KRT6A, Keratin, type II cytoskeletal 6A in Homo sapiens

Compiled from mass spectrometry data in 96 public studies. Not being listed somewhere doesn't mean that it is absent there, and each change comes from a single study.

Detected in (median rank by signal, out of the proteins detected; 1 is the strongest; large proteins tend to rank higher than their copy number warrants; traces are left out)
• organotypic epidermis  rank 1 of 6700 (1 study)
• skin organoid epidermis  rank 2 of 7100 (1 study)
• head and neck squamous cell carcinoma tumor  rank 4 of 9200 (1 study)
• SCC-25 cells  rank 3 of 3300 (1 study)
• epidermal keratinocytes  rank 3 of 2900 (3 studies, 1 to 96)
• N/TERT-1 keratinocytes  rank 5 of 6900 (1 study)
• N/TERT keratinocytes  rank 5 of 4700 (1 study)
• oral squamous cell carcinoma  rank 7 of 4600 (1 study)
• epidermis of skin equivalent  rank 7 of 3700 (1 study)
• saliva (microbial community with Homo sapiens)  rank 5 of 1200 (2 studies, 4 to 6)
• cervix  rank 4 of 460 (1 study)
• HGEK-16 gingival keratinocytes (Homo sapiens with Aggregatibacter actinomycetemcomitans)  rank 11 of 3300 (1 study)
• gingival crevicular fluid (Homo sapiens with microbial community)  rank 11 of 2500 (1 study)
• esophagus  rank 12 of 2800 (6 studies, 4 to 57)
• HaCaT cells  rank 14 of 3000 (6 studies, 6 to 79)
• melanoma  rank 26 of 6100 (2 studies, 7 to 44)
• HGEK-16 gingival keratinocytes  rank 20 of 3100 (1 study)
• esophageal epithelium  rank 19 of 2500 (1 study)
• dental plaque (microbial community with Homo sapiens)  rank 20 of 2500 (1 study)
• HGEK-16 gingival keratinocytes (Homo sapiens with Aggregatibacter aphrophilus with Aggregatibacter actinomycetemcomitans)  rank 28 of 3300 (1 study)
• stratum corneum  rank 22 of 1800 (2 studies, 9 to 34)
• HGEK-16 gingival keratinocytes (Homo sapiens with Aggregatibacter aphrophilus)  rank 30 of 3300 (1 study)
• HSC-6 cells  rank 30 of 3200 (1 study)
• sweat  rank 18 of 920 (2 studies, 17 to 19)
• epidermis  rank 24 of 1000 (5 studies, 1 to 52)
• keratinocytes  rank 60 of 4100 (6 studies, 4 to 730)
• skin epidermis  rank 16 of 240 (1 study)
• wound fluid  rank 38 of 750 (1 study)
• ovary  rank 67 of 2300 (1 study)
• tonsil  rank 86 of 3600 (2 studies, 55 to 120)
• oral squamous cell carcinoma tissue  rank 69 of 1700 (1 study)
• saliva  rank 45 of 500 (10 studies, middle half 10 to 120)
• OKF6/TERT1 cells  rank 130 of 4100 (1 study)
• ocular surface  rank 92 of 1600 (1 study)
• thyroid  rank 130 of 2200 (1 study)
• appendix  rank 130 of 2000 (1 study)
• anus  rank 160 of 2600 (1 study)
• buccal epithelial cells  rank 66 of 440 (1 study)
• A431 cells  rank 250 of 6200 (2 studies, 67 to 430)
• endometrium  rank 200 of 4000 (1 study)
• skin  rank 140 of 1700 (11 studies, middle half 54 to 220)
• adrenal gland  rank 200 of 3600 (1 study)
• sputum  rank 120 of 1200 (4 studies, 42 to 190)
• hair shaft  rank 62 of 280 (2 studies, 46 to 78)
• occipital cortex  rank 250 of 3800 (1 study)
• tumor interstitial fluid  rank 200 of 2200 (1 study)
• seminal vesicle  rank 190 of 1800 (1 study)
• dermis  rank 190 of 1800 (2 studies, 170 to 220)
• placenta  rank 230 of 2500 (1 study)
• parietal cortex  rank 290 of 3700 (1 study)
• temporal lobe  rank 330 of 3800 (1 study)
• medulla oblongata  rank 370 of 2900 (1 study)
• melanoma tumor  rank 380 of 2700 (1 study)
• SiHa cells  rank 300 of 1400 (1 study)
• exhaled breath condensate  rank 130 of 270 (1 study)
• exhaled breath condensate (Homo sapiens with Mycobacterium tuberculosis)  rank 150 of 240 (1 study)
• municipal wastewater influent (microbial community with Homo sapiens)  rank 1500 of 9000 (1 study)
• lung tumor  rank 2100 of 3500 (1 study)

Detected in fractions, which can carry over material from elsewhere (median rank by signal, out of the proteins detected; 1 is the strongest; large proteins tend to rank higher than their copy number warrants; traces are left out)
• keratinocytes, integrin adhesion complexes  rank 4 of 1500 (1 study)
• salivary pellicle, 3-min pellicle  rank 18 of 350 (1 study)
• HaCaT cells, culture medium  rank 43 of 1300 (1 study)
• keratinocytes, culture medium  rank 43 of 1200 (1 study)
• salivary pellicle, pellicle  rank 27 of 450 (1 study)
• wound fluid, peptide fraction (<30 kDa filtrate)  rank 54 of 840 (1 study)
• skin, soluble ECM extract  rank 77 of 700 (1 study)
• skin, amyloid fibril extract  rank 140 of 1900 (1 study)
• N/TERT keratinocytes, culture medium  rank 96 of 740 (1 study)
• dental calculus, insoluble fraction (microbial community with Homo sapiens)  rank 72 of 290 (1 study)
• DOK cells, migrasomes  rank 330 of 2300 (1 study)

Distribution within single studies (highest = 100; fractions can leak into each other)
• stratum corneum 100, subcutis 10, dermis 5, epidermis 2

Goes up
• UVA irradiation (7 days) vs unirradiated [primary normal human epidermal keratinocytes (NHEK) expanded in culture]: 1.8-fold (n=3)
• DRESS vs healthy skin [pan-cytokeratin-positive keratinocytes laser-microdissected from FFPE skin biopsies of people]: 10-fold (n=5)
• toxic epidermal necrolysis vs healthy skin [pan-cytokeratin-positive keratinocytes laser-microdissected from FFPE skin biopsies of people]: 29-fold (n=5)
• filaggrin shRNA knockdown vs scrambled shRNA control [human HaCaT keratinocyte cells transduced with lentiviral shRNA]: 1.5-fold (n=4)
• HK83 Δtle5 Δglh vs wild-type HK83, both with A. actinomycetemcomitans JP2 [immortalized human gingival keratinocyte HGEK-16 cells]: 1.9-fold (n=6)
• lesional vs non-lesional skin of psoriasis patients [laser-microdissected inner epidermis (excluding stratum corneum) of human skin biopsies]: 9.7-fold (n=8)
• lesional psoriasis skin vs healthy control skin [laser-microdissected inner epidermis (excluding stratum corneum) of human skin biopsies]: 20-fold (n=8)
• passage 0 vs day 17 of differentiation [human induced pluripotent stem cells differentiated into keratinocytes in culture]: 4.6-fold (n=5)
• psoriatic lesional skin vs healthy skin [skin biopsies of human volunteers and psoriasis patients]: 6.3-fold (n=5)
• lesional vs normally looking skin of psoriasis patients [skin biopsies of human volunteers and psoriasis patients]: 4.7-fold (n=5)

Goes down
• Barrett's esophagus vs normal esophagus [esophageal biopsies from humans]: 42-fold (n=5)
• IL-1β vs vehicle control [culture medium of human HaCaT keratinocytes]: 1.8-fold (n=5)
• lung adenocarcinoma vs squamous cell carcinoma [formalin-fixed paraffin-embedded non-small cell lung cancer tissue]: 170-fold (n=14)
• HPV8-E7 wild type vs empty vector [culture supernatant of human N/TERT keratinocytes grown on fibronectin]: 1.5-fold (n=6)
• 0.22 um filtration vs non-processed [stimulated whole saliva pooled from healthy adult volunteers]: 22-fold (n=3)
• 0.45 um filtration vs non-processed [stimulated whole saliva pooled from healthy adult volunteers]: 9.6-fold (n=3)
• pasteurization (65 C, 30 min) vs non-processed [stimulated whole saliva pooled from healthy adult volunteers]: 27-fold (n=3)

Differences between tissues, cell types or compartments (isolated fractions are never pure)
• cultured fibroblasts vs cultured keratinocytes [Homo sapiens]: 1200-fold lower (n=5)
• SCC-25 cells vs HSC-6 cells [Homo sapiens]: 14-fold higher (n=3)